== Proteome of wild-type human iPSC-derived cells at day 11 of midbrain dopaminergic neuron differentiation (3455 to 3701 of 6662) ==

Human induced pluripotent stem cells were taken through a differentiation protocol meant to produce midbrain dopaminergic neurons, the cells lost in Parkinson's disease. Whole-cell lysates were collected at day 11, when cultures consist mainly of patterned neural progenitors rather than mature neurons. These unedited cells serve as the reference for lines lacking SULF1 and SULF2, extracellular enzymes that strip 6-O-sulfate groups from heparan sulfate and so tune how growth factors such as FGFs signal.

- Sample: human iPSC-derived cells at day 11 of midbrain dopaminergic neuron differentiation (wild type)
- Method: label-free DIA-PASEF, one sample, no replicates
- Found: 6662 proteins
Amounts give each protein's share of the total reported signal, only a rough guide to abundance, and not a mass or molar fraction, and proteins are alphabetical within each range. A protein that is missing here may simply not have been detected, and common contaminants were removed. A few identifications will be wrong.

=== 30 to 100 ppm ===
- ABCD4, Lysosomal cobalamin transporter ABCD4 [O14678]
- ACADSB, Short/branched chain specific acyl-CoA dehydrogenase, mitochondrial [P45954]
- ACBD7, Acyl-CoA-binding domain-containing protein 7 [Q8N6N7]
- ADISSP, Adipose-secreted signaling protein [Q9GZN8]
- AGPAT4, 1-acyl-sn-glycerol-3-phosphate acyltransferase delta [Q9NRZ5]
- AHDC1, Transcription factor Gibbin [Q5TGY3]
- AIF1L, Allograft inflammatory factor 1-like [Q9BQI0]
- ALG11, GDP-Man:Man(3)GlcNAc(2)-PP-Dol alpha-1,2-mannosyltransferase [Q2TAA5]
- ALG9, Alpha-1,2-mannosyltransferase ALG9 [Q9H6U8]
- ANK2, Ankyrin-2 [Q01484]
- ANXA4, Annexin A4 [P09525]
- ARAP1, Arf-GAP with Rho-GAP domain, ANK repeat and PH domain-containing protein 1 [Q96P48]
- ARB2A, Cotranscriptional regulator ARB2A [Q8WUF8]
- ARFGAP2, ADP-ribosylation factor GTPase-activating protein 2 [Q8N6H7]
- ARFGEF2, Brefeldin A-inhibited guanine nucleotide-exchange protein 2 [Q9Y6D5]
- ARFIP2, Arfaptin-2 [P53365]
- ARMC6, Armadillo repeat-containing protein 6 [Q6NXE6]
- ARMC8, Armadillo repeat-containing protein 8 [Q8IUR7]
- ATE1, Arginyl-tRNA--protein transferase 1 [O95260]
- ATF7IP, Activating transcription factor 7-interacting protein 1 [Q6VMQ6]
- AUH, Methylglutaconyl-CoA hydratase, mitochondrial [Q13825]
- AVL9, Late secretory pathway protein AVL9 homolog [Q8NBF6]
- BAG3, BAG family molecular chaperone regulator 3 [O95817]
- BAG5, BAG family molecular chaperone regulator 5 [Q9UL15]
- BAIAP2, BAR/IMD domain-containing adapter protein 2 [Q9UQB8]
- BCL2L13, Bcl-2-like protein 13 [Q9BXK5]
- BEND3, BEN domain-containing protein 3 [Q5T5X7]
- BID, BH3-interacting domain death agonist [P55957]
- BMI1, Polycomb complex protein BMI-1 [P35226]
- BTAF1, TATA-binding protein-associated factor 172 [O14981]
- CAAP1, Caspase activity and apoptosis inhibitor 1 [Q9H8G2]
- CASP2, Caspase-2 [P42575]
- CBX2, Chromobox protein homolog 2 [Q14781]
- CCDC117, Coiled-coil domain-containing protein 117 [Q8IWD4]
- CCDC12, Coiled-coil domain-containing protein 12 [Q8WUD4]
- CCDC47, PAT complex subunit CCDC47 [Q96A33]
- CDC26, Anaphase-promoting complex subunit CDC26 [Q8NHZ8]
- CDC42EP1, Cdc42 effector protein 1 [Q00587]
- CDCA5, Sororin [Q96FF9]
- CDIPT, CDP-diacylglycerol--inositol 3-phosphatidyltransferase [O14735]
- CDK14, Cyclin-dependent kinase 14 [O94921]
- CDK2, Cyclin-dependent kinase 2 [P24941]
- CDK5RAP2, CDK5 regulatory subunit-associated protein 2 [Q96SN8]
- CENPF, Centromere protein F [P49454]
- CENPH, Centromere protein H [Q9H3R5]
- CHMP6, Charged multivesicular body protein 6 [Q96FZ7]
- CLCC1, Chloride channel CLIC-like protein 1 [Q96S66]
- CLCN3, H(+)/Cl(-) exchange transporter 3 [P51790]
- CNOT7, CCR4-NOT transcription complex subunit 7 [Q9UIV1]
- COA3, Cytochrome c oxidase assembly factor 3 homolog, mitochondrial [Q9Y2R0]
- COASY, Bifunctional coenzyme A synthase [Q13057]
- COL4A1, Collagen alpha-1(IV) chain [P02462]
- CTSA, Lysosomal protective protein [P10619]
- CTSL, Procathepsin L [P07711]
- CWF19L1, CWF19-like protein 1 [Q69YN2]
- CYFIP2, Cytoplasmic FMR1-interacting protein 2 [Q96F07]
- CYP2S1, Cytochrome P450 2S1 [Q96SQ9]
- DAAM1, Disheveled-associated activator of morphogenesis 1 [Q9Y4D1]
- DDX11, ATP-dependent DNA helicase DDX11 [Q96FC9]
- DENND2B, DENN domain-containing protein 2B [P78524]
- DHRS1, Dehydrogenase/reductase SDR family member 1 [Q96LJ7]
- DNAJC19, Mitochondrial import inner membrane translocase subunit TIM14 [Q96DA6]
- DPH5, Diphthine methyl ester synthase [Q9H2P9]
- DPP9, Dipeptidyl peptidase 9 [Q86TI2]
- DUSP23, Dual specificity protein phosphatase 23 [Q9BVJ7]
- DYNC2H1, Cytoplasmic dynein 2 heavy chain 1 [Q8NCM8]
- ECHDC1, Ethylmalonyl-CoA decarboxylase [Q9NTX5]
- ELP4, Elongator complex protein 4 [Q96EB1]
- EMC3, ER membrane protein complex subunit 3 [Q9P0I2]
- EZH2, Histone-lysine N-methyltransferase EZH2 [Q15910]
- F11R, Junctional adhesion molecule A [Q9Y624]
- FAM107B, Protein FAM107B [Q9H098]
- FAM177A1, Protein FAM177A1 [Q8N128]
- FAM20B, Glycosaminoglycan xylosylkinase [O75063]
- FHL2, Four and a half LIM domains protein 2 [Q14192]
- FHL3, Four and a half LIM domains protein 3 [Q13643]
- FLII, Protein flightless-1 homolog [Q13045]
- FREM1, FRAS1-related extracellular matrix protein 1 [Q5H8C1]
- GABPA, GA-binding protein alpha chain [Q06546]
- GALNS, N-acetylgalactosamine-6-sulfatase [P34059]
- GCLM, Glutamate--cysteine ligase regulatory subunit [P48507]
- GEMIN4, Gem-associated protein 4 [P57678]
- GEMIN6, Gem-associated protein 6 [Q8WXD5]
- GGCX, Vitamin K-dependent gamma-carboxylase [P38435]
- GIGYF2, GRB10-interacting GYF protein 2 [Q6Y7W6]
- GINS3, DNA replication complex GINS protein PSF3 [Q9BRX5]
- GIT1, ARF GTPase-activating protein GIT1 [Q9Y2X7]
- GLT8D1, Glycosyltransferase 8 domain-containing protein 1 [Q68CQ7]
- GMPR2, GMP reductase 2 [Q9P2T1]
- GOLIM4, Golgi integral membrane protein 4 [O00461]
- GPRC5C, G-protein coupled receptor family C group 5 member C [Q9NQ84]
- GREB1L, GREB1-like protein [Q9C091]
- GTF2F2, General transcription factor IIF subunit 2 [P13984]
- GUSB, Beta-glucuronidase [P08236]
- GYG1, Glycogenin-1 [P46976]
- HDAC3, Histone deacetylase 3 [O15379]
- HDAC8, Histone deacetylase 8 [Q9BY41]
- HDHD2, Haloacid dehalogenase-like hydrolase domain-containing protein 2 [Q9H0R4]
- HGH1, Protein HGH1 homolog [Q9BTY7]
- HOOK3, Protein Hook homolog 3 [Q86VS8]
- HSD17B8, (3R)-3-hydroxyacyl-CoA dehydrogenase [Q92506]
- IGBP1, Immunoglobulin-binding protein 1 [P78318]
- IGFBPL1, Insulin-like growth factor-binding protein-like 1 [Q8WX77]
- IGSF8, Immunoglobulin superfamily member 8 [Q969P0]
- INPP4A, Inositol polyphosphate-4-phosphatase type I A [Q96PE3]
- ITSN1, Intersectin-1 [Q15811]
- LRIF1, Ligand-dependent nuclear receptor-interacting factor 1 [Q5T3J3]
- LRRC20, Leucine-rich repeat-containing protein 20 [Q8TCA0]
- MAN2A1, Alpha-mannosidase 2 [Q16706]
- MAPK8, Mitogen-activated protein kinase 8 [P45983]
- MBD3, Methyl-CpG-binding domain protein 3 [O95983]
- METAP2, Methionine aminopeptidase 2 [P50579]
- MIF4GD, MIF4G domain-containing protein [A9UHW6]
- MLF2, Myeloid leukemia factor 2 [Q15773]
- MORF4L2, Mortality factor 4-like protein 2 [Q15014]
- MRPL37, Large ribosomal subunit protein mL37 [Q9BZE1]
- MRPL4, Large ribosomal subunit protein uL4m [Q9BYD3]
- MRPL43, Large ribosomal subunit protein mL43 [Q8N983]
- MRPS17, Small ribosomal subunit protein uS17m [Q9Y2R5]
- MT-ATP8, ATP synthase F(0) complex subunit 8 [P03928]
- MTARC1, Mitochondrial amidoxime-reducing component 1 [Q5VT66]
- MTX3, Metaxin-3 [Q5HYI7]
- MYO10, Unconventional myosin-X [Q9HD67]
- NAPRT, Nicotinate phosphoribosyltransferase [Q6XQN6]
- NCK2, Cytoplasmic protein NCK2 [O43639]
- NCOA6, Nuclear receptor coactivator 6 [Q14686]
- NCOR2, Nuclear receptor corepressor 2 [Q9Y618]
- NEK3, Serine/threonine-protein kinase Nek3 [P51956]
- NLN, Neurolysin, mitochondrial [Q9BYT8]
- NOL10, Nucleolar protein 10 [Q9BSC4]
- NOL8, Nucleolar protein 8 [Q76FK4]
- NOL9, Polynucleotide 5'-hydroxyl-kinase NOL9 [Q5SY16]
- NR6A1, Nuclear receptor subfamily 6 group A member 1 [Q15406]
- NRCAM, Neuronal cell adhesion molecule [Q92823]
- NT5DC3, 5'-nucleotidase domain-containing protein 3 [Q86UY8]
- NUP188, Nucleoporin NUP188 [Q5SRE5]
- ODR4, Protein odr-4 homolog [Q5SWX8]
- OFD1, Centriole and centriolar satellite protein OFD1 [O75665]
- ORC4, Origin recognition complex subunit 4 [O43929]
- OTUD4, OTU domain-containing protein 4 [Q01804]
- P3H2, Prolyl 3-hydroxylase 2 [Q8IVL5]
- PALLD, Palladin [Q8WX93]
- PARP2, Poly [ADP-ribose] polymerase 2 [Q9UGN5]
- PBX2, Pre-B-cell leukemia transcription factor 2 [P40425]
- PDIA5, Protein disulfide-isomerase A5 [Q14554]
- PDLIM2, PDZ and LIM domain protein 2 [Q96JY6]
- PDXP, Chronophin [Q96GD0]
- PGM5, Phosphoglucomutase-like protein 5 [Q15124]
- PHC2, Polyhomeotic-like protein 2 [Q8IXK0]
- PIGK, GPI-anchor transamidase [Q92643]
- PIGS, GPI-anchor transamidase component PIGS [Q96S52]
- PIP4K2B, Phosphatidylinositol 5-phosphate 4-kinase type-2 beta [P78356]
- PIR, Pirin [O00625]
- PNPLA6, Patatin-like phospholipase domain-containing protein 6 [Q8IY17]
- PNPO, Pyridoxine-5'-phosphate oxidase [Q9NVS9]
- POLR3C, DNA-directed RNA polymerase III subunit RPC3 [Q9BUI4]
- PPFIA1, Liprin-alpha-1 [Q13136]
- PREB, Guanine nucleotide-exchange factor SEC12 [Q9HCU5]
- PRKD2, Serine/threonine-protein kinase D2 [Q9BZL6]
- PRKG1, cGMP-dependent protein kinase 1 [Q13976]
- PRPF39, Pre-mRNA-processing factor 39 [Q86UA1]
- PTPRF, Receptor-type tyrosine-protein phosphatase F [P10586]
- PUDP, Pseudouridine-5'-phosphatase [Q08623]
- PWP2, Periodic tryptophan protein 2 homolog [Q15269]
- PWWP3A, PWWP domain-containing DNA repair factor 3A [Q2TAK8]
- PXN, Paxillin [P49023]
- RABGAP1, Rab GTPase-activating protein 1 [Q9Y3P9]
- RABGGTB, Geranylgeranyl transferase type-2 subunit beta [P53611]
- RAD1, Cell cycle checkpoint protein RAD1 [O60671]
- RAF1, RAF proto-oncogene serine/threonine-protein kinase [P04049]
- RANBP9, Ran-binding protein 9 [Q96S59]
- RBBP6, E3 ubiquitin-protein ligase RBBP6 [Q7Z6E9]
- RBPMS2, RNA-binding protein with multiple splicing 2 [Q6ZRY4]
- RCOR3, REST corepressor 3 [Q9P2K3]
- RFC1, Replication factor C subunit 1 [P35251]
- RFT1, Man(5)GlcNAc(2)-PP-dolichol translocation protein RFT1 [Q96AA3]
- RHOT1, Mitochondrial Rho GTPase 1 [Q8IXI2]
- RIC8A, Chaperone Ric-8A [Q9NPQ8]
- RMDN3, Regulator of microtubule dynamics protein 3 [Q96TC7]
- RNF20, E3 ubiquitin-protein ligase BRE1A [Q5VTR2]
- RRM2B, Ribonucleoside-diphosphate reductase subunit M2 B [Q7LG56]
- RUSF1, RUS family member 1 [Q96GQ5]
- RWDD4, RWD domain-containing protein 4 [Q6NW29]
- SECISBP2L, Selenocysteine insertion sequence-binding protein 2-like [Q93073]
- SENP1, Sentrin-specific protease 1 [Q9P0U3]
- SERPINB1, Leukocyte elastase inhibitor [P30740]
- SLBP, Histone RNA hairpin-binding protein [Q14493]
- SLC25A10, Mitochondrial dicarboxylate carrier [Q9UBX3]
- SLC30A7, Zinc transporter 7 [Q8NEW0]
- SLC43A2, Large neutral amino acids transporter small subunit 4 [Q8N370]
- SLC4A1AP, Kanadaptin [Q9BWU0]
- SMARCD2, SWI/SNF-related matrix-associated actin-dependent regulator of chromatin subfamily D member 2 [Q92925]
- SMIM20, Small integral membrane protein 20 [Q8N5G0]
- SNAP23, Synaptosomal-associated protein 23 [O00161]
- SRGAP3, SLIT-ROBO Rho GTPase-activating protein 3 [O43295]
- SRPK2, SRSF protein kinase 2 [P78362]
- SRR, Serine racemase [Q9GZT4]
- SRSF12, Serine/arginine-rich splicing factor 12 [Q8WXF0]
- STAM2, Signal transducing adapter molecule 2 [O75886]
- STAT2, Signal transducer and activator of transcription 2 [P52630]
- STEEP1, STING ER exit protein [Q9H5V9]
- STK11IP, Serine/threonine-protein kinase 11-interacting protein [Q8N1F8]
- STK39, STE20/SPS1-related proline-alanine-rich protein kinase [Q9UEW8]
- STXBP2, Syntaxin-binding protein 2 [Q15833]
- STXBP3, Syntaxin-binding protein 3 [O00186]
- SUGP1, SURP and G-patch domain-containing protein 1 [Q8IWZ8]
- SYVN1, E3 ubiquitin-protein ligase synoviolin [Q86TM6]
- TAF7, Transcription initiation factor TFIID subunit 7 [Q15545]
- TBC1D23, TBC1 domain family member 23 [Q9NUY8]
- TBC1D9B, TBC1 domain family member 9B [Q66K14]
- TBCC, Tubulin-specific chaperone C [Q15814]
- TCAF1, TRPM8 channel-associated factor 1 [Q9Y4C2]
- TDP2, Tyrosyl-DNA phosphodiesterase 2 [O95551]
- THOC2, THO complex subunit 2 [Q8NI27]
- THOC5, THO complex subunit 5 [Q13769]
- TIMM21, Mitochondrial import inner membrane translocase subunit Tim21 [Q9BVV7]
- TLE1, Transducin-like enhancer protein 1 [Q04724]
- TLE4, Transducin-like enhancer protein 4 [Q04727]
- TMED1, Transmembrane emp24 domain-containing protein 1 [Q13445]
- TMEM192, Transmembrane protein 192 [Q8IY95]
- TOX4, TOX high mobility group box family member 4 [O94842]
- TPMT, Thiopurine S-methyltransferase [P51580]
- TRIM32, E3 ubiquitin-protein ligase TRIM32 [Q13049]
- TRMT1L, tRNA (guanine(27)-N(2))-dimethyltransferase [Q7Z2T5]
- TRMT5, tRNA (guanine(37)-N(1))-methyltransferase [Q32P41]
- TSEN2, tRNA-splicing endonuclease subunit Sen2 [Q8NCE0]
- TSPAN6, Tetraspanin-6 [O43657]
- TUBGCP3, Gamma-tubulin complex component 3 [Q96CW5]
- TWF2, Twinfilin-2 [Q6IBS0]
- UBE2C, Ubiquitin-conjugating enzyme E2 C [O00762]
- UBE2S, Ubiquitin-conjugating enzyme E2 S [Q16763]
- USP8, Ubiquitin carboxyl-terminal hydrolase 8 [P40818]
- UXT, Protein UXT [Q9UBK9]
- VPS13A, Intermembrane lipid transfer protein VPS13A [Q96RL7]
- VPS25, Vacuolar protein-sorting-associated protein 25 [Q9BRG1]
- VTI1A, Vesicle transport through interaction with t-SNAREs homolog 1A [Q96AJ9]
- WDR36, WD repeat-containing protein 36 [Q8NI36]
- WHR1, Winged helix repair factor 1 [P49842]
- YIF1B, Protein YIF1B [Q5BJH7]
- YLPM1, YLP motif-containing protein 1 [P49750]
- YY1, Transcriptional repressor protein YY1 [P25490]
- ZBTB33, Transcriptional regulator Kaiso [Q86T24]
- ZCCHC9, Zinc finger CCHC domain-containing protein 9 [Q8N567]
- ZFPL1, Zinc finger protein-like 1 [O95159]
- ZFYVE1, Zinc finger FYVE domain-containing protein 1 [Q9HBF4]
- ZNF813, Zinc finger protein 813 [Q6ZN06]
- ZNF93, Zinc finger protein 93 [P35789]